**DNA mismatch repair protein Msh6 (MSH6) in Homo sapiens (entries 1 to 236 of 946)**

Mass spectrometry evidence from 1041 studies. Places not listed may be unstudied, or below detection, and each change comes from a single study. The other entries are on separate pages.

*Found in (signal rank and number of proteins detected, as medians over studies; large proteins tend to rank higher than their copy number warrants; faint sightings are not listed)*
- embryoid bodies [#120 of 7200 (1 study)]
- naive pluripotent stem cells [#140 of 4300 (1 study)]
- T-ALL cells [#190 of 7500 (1 study)]
- tonsil [#160 of 5000 (1 study)]
- ovarian clear cell carcinoma cells [#190 of 6100 (1 study)]
- LM2 cells [#220 of 7400 (1 study)]
- stem cell-derived cerebral organoids [#200 of 5600 (1 study)]
- OCI-Ly1 cells [#240 of 7900 (1 study)]
- iPSC-derived neuronal cells [#240 of 7600 (1 study)]
- D283 Med cells [#270 of 9600 (1 study)]
- NCI-H929 cells [#260 of 8500 (1 study)]
- A549 cells (Homo sapiens with Simian adenovirus Y25 with Severe acute respiratory syndrome coronavirus 2) [#230 of 6400 (1 study)]
- 1BR3-hTERT cells [#250 of 7400 (1 study)]
- WaGa cells (Homo sapiens with Merkel cell polyomavirus) [#190 of 4200 (1 study)]
- cervical squamous cell carcinoma cells [#240 of 6300 (1 study)]
- embryonic stem cells [#260 of 7100 (6 studies, 120 to 960)]
- iPS cells [#190 of 3400 (5 studies, 110 to 750)]
- MOLT-4 cells [#250 of 5600 (2 studies, 210 to 290)]
- cancer cell lines [#280 of 6900 (2 studies, 250 to 320)]
- cultured breast cell line [#290 of 6900 (1 study)]
- giant cell tumor of bone cells [#290 of 7000 (1 study)]
- iPSC-derived cardiac cells [#290 of 6800 (1 study)]
- COR-L24 cells [#320 of 8500 (1 study)]
- SNU-C5 cells (Homo sapiens with Escherichia coli) [#350 of 9100 (1 study)]
- PeTa cells [#220 of 3700 (1 study)]
- A549-hACE2 cells (Homo sapiens with Severe acute respiratory syndrome coronavirus 2) [#310 of 6700 (1 study)]
- NCI-H1568 cells [#330 of 7200 (1 study)]
- Ewing sarcoma xenograft tumors (Homo sapiens with Mus musculus) [#290 of 5600 (1 study)]
- stem cell-derived cardiomyocyte aggregates [#240 of 4000 (1 study)]
- A549 cells (Homo sapiens with Human adenovirus C serotype 5) [#290 of 5600 (1 study)]
- SNU-C5 cells [#350 of 8000 (1 study)]
- H9 embryonic stem cells [#260 of 4600 (1 study)]
- CHME3 cells [#240 of 3800 (1 study)]
- SNU-423 cells [#330 of 6600 (1 study)]
- RC-K8 cells [#360 of 7800 (1 study)]
- NCI-H660 cells [#400 of 9500 (1 study)]
- A549-hACE2 cells [#340 of 6700 (1 study)]
- MKL-1 cells (Homo sapiens with Merkel cell polyomavirus) [#270 of 3900 (1 study)]
- NT2-D1 cells [#300 of 4800 (1 study)]
- JJN-3 cells [#400 of 8400 (1 study)]
- U1 cells (Homo sapiens with Human immunodeficiency virus 1) [#350 of 6400 (1 study)]
- AGS cells [#320 of 5300 (3 studies, 290 to 800)]
- MDA-MB-468 cells [#340 of 5600 (5 studies, 250 to 940)]
- A673 cells [#370 of 5900 (2 studies, 200 to 530)]
- osteosarcoma cells [#400 of 7100 (1 study)]
- TEX cells [#390 of 6800 (1 study)]
- Hep3B2.1-7 cells [#400 of 6600 (1 study)]
- SaOS-2 cells [#410 of 7000 (1 study)]
- iPSC-derived neural cells [#450 of 8300 (1 study)]
- 1321N1 cells [#520 of 11000 (1 study)]
- LM3 cells [#370 of 5300 (1 study)]
- 2102Ep cells [#300 of 3200 (1 study)]
- Flp-In T-REx 293 cells [#480 of 8300 (1 study)]
- hESC-derived organoids [#450 of 7200 (1 study)]
- KYSE-270 cells [#490 of 8300 (1 study)]
- HCCLM3 cells [#410 of 5800 (1 study)]
- urothelial tumoroids [#330 of 3800 (1 study)]
- HEK293 Flp-In cells [#500 of 8400 (1 study)]
- Merkel cell carcinoma xenograft tumor (Homo sapiens with Mus musculus) [#570 of 11000 (1 study)]
- induced pluripotent stem cells [#460 of 7000 (20 studies, middle half 320 to 590)]
- trophectoderm-like cells [#540 of 8600 (1 study)]
- BLM cells [#510 of 7700 (1 study)]
- testis [#450 of 5700 (1 study)]
- MEL202 R625G-DEG cells [#530 of 7900 (1 study)]
- GSC456 glioblastoma stem cells [#500 of 7000 (1 study)]
- 293T cells (Homo sapiens with Severe acute respiratory syndrome coronavirus 2) [#520 of 7600 (1 study)]
- CD34+ hematopoietic stem/progenitor cells [#500 of 7000 (1 study)]
- ventricular zone [#320 of 2600 (1 study)]
- U2OS cells [#440 of 5000 (19 studies, middle half 280 to 940)]
- SEM cells [#570 of 8100 (1 study)]
- Huh7 cells (Homo sapiens with MERS coronavirus) [#520 of 6900 (1 study)]
- SW1990 cells [#530 of 7000 (1 study)]
- MDA-MB-231-LM2 cells [#480 of 5600 (1 study)]
- RS4;11 cells [#490 of 5800 (1 study)]
- B-ALL cells [#280 of 1800 (1 study)]
- ML-2 cells [#500 of 5800 (1 study)]
- fibroblasts (Homo sapiens with Murine respirovirus) [#570 of 7300 (1 study)]
- PLB-985 cells [#530 of 5900 (1 study)]
- KBM-7 cells [#600 of 7500 (1 study)]
- SU.86.86 cells [#620 of 7900 (1 study)]
- MelJuSo cells [#500 of 5000 (2 studies, 180 to 820)]
- JeKo-1 cells [#520 of 5500 (1 study)]
- LN-229 cells [#380 of 2900 (1 study)]
- medulloblastoma [#620 of 7700 (2 studies, 530 to 710)]
- pluripotent stem cells [#530 of 5600 (1 study)]
- SET-2 cells [#540 of 5900 (1 study)]
- UT-7 cells [#550 of 5900 (1 study)]
- U937 cells [#530 of 5400 (6 studies, 170 to 960)]
- MAST109 cells [#680 of 8700 (1 study)]
- TIG-3 cells [#600 of 6700 (1 study)]
- SIG-M5 cells [#560 of 5800 (1 study)]
- SK-MEL-147 cells [#660 of 8000 (1 study)]
- iPSC-derived cardiomyocyte differentiation culture [#500 of 4400 (1 study)]
- SK-N-BE(2) cells (Homo sapiens with Human alphaherpesvirus 3) [#570 of 5600 (1 study)]
- PL-21 cells [#580 of 5700 (1 study)]
- Ishikawa cells [#630 of 6800 (1 study)]
- KCNR cells [#730 of 8700 (1 study)]
- KG-1 cells [#600 of 6000 (1 study)]
- PEER cells [#450 of 3400 (1 study)]
- neural stem cells [#720 of 8400 (2 studies, 520 to 920)]
- ChiPS4 cells [#490 of 3900 (1 study)]
- SCC13 cells [#520 of 4400 (1 study)]
- MCF7 and T47D cells [#680 of 7400 (1 study)]
- HFFF-TERT fibroblasts (Homo sapiens with Vaccinia virus) [#670 of 6900 (2 studies, 600 to 730)]
- Patu-T cells [#420 of 2800 (1 study)]
- SH-SY5Y cells [#680 of 7100 (16 studies, middle half 450 to 850)]
- medulloblastoma tumor [#730 of 8300 (1 study)]
- SKM-1 cells [#630 of 6000 (1 study)]
- Panc 10.05 cells [#600 of 5500 (1 study)]
- P12-ICHIKAWA cells [#470 of 3300 (1 study)]
- LOUCY cells [#500 of 3600 (1 study)]
- ALL-SIL cells [#480 of 3300 (1 study)]
- neural stem cell spheroids [#430 of 2600 (1 study)]
- UM-UC-3 cells [#540 of 4100 (2 studies, 470 to 610)]
- HaCaT cells (Homo sapiens with Human alphaherpesvirus 1) [#640 of 5800 (1 study)]
- A2780 cells [#720 of 7300 (3 studies, 170 to 820)]
- HPNE cells [#600 of 4900 (1 study)]
- EOL-1 cells [#650 of 5900 (1 study)]
- lentoid bodies [#800 of 8700 (1 study)]
- HFFF-TERT fibroblasts [#720 of 6900 (2 studies, 670 to 760)]
- A549 cells (Homo sapiens with Influenza A virus) [#730 of 7100 (4 studies, 620 to 1400)]
- HEL92.1.7 cells [#660 of 5800 (1 study)]
- A549-ACE2 cells [#650 of 5700 (3 studies, 170 to 1400)]
- KG-1a cells [#670 of 6000 (1 study)]
- A549-ACE2 cells (Homo sapiens with Severe acute respiratory syndrome coronavirus 2) [#660 of 5700 (3 studies, 170 to 1400)]
- 92-1 cells [#480 of 2900 (1 study)]
- tumor pericytes [#680 of 5600 (1 study)]
- CCRF-CEM cells [#550 of 3600 (1 study)]
- urothelial tumor cells [#560 of 3700 (1 study)]
- RD cells (Homo sapiens with Enterovirus A71) [#470 of 2600 (1 study)]
- Burkitt lymphoma tumor [#640 of 4900 (1 study)]
- DAOY cells [#710 of 5900 (2 studies, 150 to 1300)]
- Flp-In 293 cells [#810 of 7700 (1 study)]
- cerebral organoids [#700 of 5700 (8 studies, middle half 510 to 740)]
- SD-1 cells [#700 of 5700 (1 study)]
- MFM223 and MDA-MB-231 cells [#790 of 6900 (1 study)]
- Mast97 cells [#890 of 8700 (1 study)]
- ME-1 cells [#720 of 5800 (1 study)]
- OCI-AML5 cells [#740 of 5900 (1 study)]
- cultured cancer cells [#880 of 8300 (1 study)]
- LS1034 cells [#870 of 7900 (1 study)]
- A549 cells [#780 of 6300 (28 studies, middle half 520 to 1200)]
- Caco-2 cells (Homo sapiens with Severe acute respiratory syndrome coronavirus 2) [#700 of 5100 (4 studies, 520 to 1100)]
- HFFF-TERT fibroblasts (Homo sapiens with Human betaherpesvirus 5) [#830 of 7000 (2 studies, 740 to 920)]
- 293T cells [#730 of 5400 (2 studies, 540 to 920)]
- fibroblasts (Homo sapiens with Human betaherpesvirus 5) [#820 of 6900 (1 study)]
- lymphoma cell lines [#950 of 9100 (1 study)]
- cortical organoids [#700 of 4900 (4 studies, 150 to 1100)]
- RERF-LC-KJ cells [#570 of 3300 (1 study)]
- ERα-CALUX cells [#690 of 4700 (1 study)]
- renal proximal tubular epithelial cells (Homo sapiens with BK polyomavirus) [#870 of 7500 (1 study)]
- iPSC-derived podocytes [#600 of 3400 (1 study)]
- SW480 cells [#820 of 6500 (9 studies, middle half 650 to 1000)]
- HAP1 cells [#860 of 7000 (12 studies, middle half 500 to 980)]
- PSN1 cells [#970 of 8900 (1 study)]
- glioma stem cells [#860 of 7000 (3 studies, 820 to 920)]
- K029A cells [#840 of 6600 (1 study)]
- SW480 and SW620 cells [#630 of 3700 (1 study)]
- SK-N-SH cells (Homo sapiens with Severe acute respiratory syndrome coronavirus 2) [#710 of 4600 (1 study)]
- C-28/I2 cells [#640 of 3800 (1 study)]
- bladder cancer cell lines [#730 of 4900 (1 study)]
- Kasumi-1 cells [#700 of 4500 (3 studies, 580 to 700)]
- MD55A3 cells [#920 of 7700 (1 study)]
- Huh7 cells (Homo sapiens with Severe acute respiratory syndrome coronavirus 2) [#810 of 5900 (2 studies, 670 to 940)]
- HT-1080 cells [#750 of 5000 (5 studies, 670 to 3000)]
- SW1710 cells [#530 of 2500 (1 study)]
- NCI-H23 cells [#780 of 5400 (2 studies, 710 to 850)]
- HL-60 cells [#660 of 3800 (5 studies, 270 to 1100)]
- A549 cells (Homo sapiens with Influenza B virus) [#780 of 5300 (1 study)]
- tumor [#840 of 6200 (1 study)]
- low-grade serous ovarian cancer cells [#620 of 3400 (1 study)]
- Capan-2 cells [#760 of 4900 (1 study)]
- OMM2.3 cells [#620 of 3300 (1 study)]
- MM6 cells [#840 of 5900 (1 study)]
- SKOV3-IP1 cells [#870 of 6300 (1 study)]
- AC16 cells [#890 of 6500 (2 studies, 700 to 1100)]
- Ewing sarcoma cells [#940 of 7300 (1 study)]
- LS180 cells [#1200 of 11000 (1 study)]
- lymphoblastoid cells [#680 of 3600 (2 studies, 280 to 1100)]
- mammary xenograft tumor (Homo sapiens with Mus musculus) [#1000 of 8100 (1 study)]
- BT-549 cells [#870 of 5900 (4 studies, 430 to 1500)]
- HEK293 cells [#860 of 5700 (50 studies, middle half 640 to 1200)]
- Mono-Mac-6 cells [#880 of 6000 (1 study)]
- gastric cancer cell lines [#990 of 7500 (1 study)]
- A-498 cells [#840 of 5300 (2 studies, 580 to 1100)]
- A431 cells [#1000 of 7900 (3 studies, 660 to 2500)]
- NB4 cells [#800 of 4900 (2 studies, 410 to 1200)]
- AML cells [#880 of 5800 (4 studies, 570 to 3000)]
- MNT-1 cells [#880 of 5800 (2 studies, 510 to 1200)]
- MM.1S cells [#870 of 5600 (8 studies, middle half 780 to 1300)]
- renal proximal tubular epithelial cells [#1000 of 7500 (1 study)]
- HepAD38 cells [#780 of 4400 (1 study)]
- LUHMES cells [#800 of 4700 (2 studies, 610 to 1000)]
- A375R cells [#880 of 5600 (1 study)]
- LX-2 cells [#1000 of 7300 (2 studies, 810 to 1200)]
- fibroblasts (Homo sapiens with human cytomegalovirus) [#960 of 6600 (1 study)]
- Huh7 cells (Homo sapiens with SARS coronavirus) [#960 of 6500 (1 study)]
- HEK293T cells [#850 of 5100 (48 studies, middle half 750 to 1200)]
- Expi293F cells [#700 of 3400 (1 study)]
- RPMI-8226 cells [#940 of 6200 (2 studies, 670 to 1200)]
- HUVEC-CS cells [#930 of 5900 (1 study)]
- HFFF-TERT fibroblasts (Homo sapiens with human cytomegalovirus) [#910 of 5800 (1 study)]
- CHP-212 cells [#530 of 1900 (1 study)]
- HEL cells [#900 of 5500 (1 study)]
- pancreatic stellate cells [#790 of 4200 (1 study)]
- KMS-34 cells [#830 of 4700 (1 study)]
- HK-2 cells (Homo sapiens with Severe acute respiratory syndrome coronavirus 2) [#800 of 4300 (1 study)]
- PNT1A cells [#890 of 5300 (1 study)]
- OVCAR-8 cells [#950 of 6000 (3 studies, 650 to 1200)]
- SUIT-2.028 cells [#520 of 1700 (1 study)]
- HPAF-II cells [#870 of 4900 (1 study)]
- TT cells [#1100 of 8100 (1 study)]
- RD cells [#1100 of 7700 (2 studies)]
- Calu-3 cells (Homo sapiens with Severe acute respiratory syndrome coronavirus 2) [#1100 of 7400 (4 studies, 560 to 2100)]
- DKFZ-BT66 cells [#950 of 5700 (1 study)]
- iPSC-derived microglia [#1000 of 6700 (2 studies, 300 to 1800)]
- OV81.2 cells [#1100 of 7200 (1 study)]
- SW620 cells [#910 of 5000 (6 studies, 580 to 1100)]
- breast [#990 of 5900 (1 study)]
- prostate cancer cells [#1100 of 7100 (3 studies, 970 to 6300)]
- RKO cells [#960 of 5600 (8 studies, middle half 840 to 1300)]
- iPSC-derived midbrain progenitor cells [#1100 of 6700 (1 study)]
- LPS141 cells [#1100 of 6600 (1 study)]
- HLE-B3 cells [#880 of 4600 (1 study)]
- acute myeloid leukemia cells [#850 of 4300 (1 study)]
- K562 cells [#1000 of 5900 (23 studies, middle half 530 to 1200)]
- telencephalic organoids [#1000 of 5900 (1 study)]
- colorectal cancer organoids [#1000 of 6300 (2 studies, 550 to 1500)]
- mammary epithelial and breast cancer cell lines [#860 of 4300 (1 study)]
- SK-MEL-28 cells [#1100 of 7000 (2 studies, 1000 to 1200)]
- pancreatic cancer cells [#1000 of 6300 (3 studies, 610 to 2700)]
- T-REx-293 cells [#1100 of 7100 (2 studies, 710 to 1500)]
- QBI-293 cells [#1100 of 7000 (1 study)]
- A431/CCKBR cells [#790 of 3500 (1 study)]
- MIA PaCa-2 cells [#950 of 5100 (13 studies, middle half 510 to 1400)]
- brainstem organoids [#740 of 3000 (1 study)]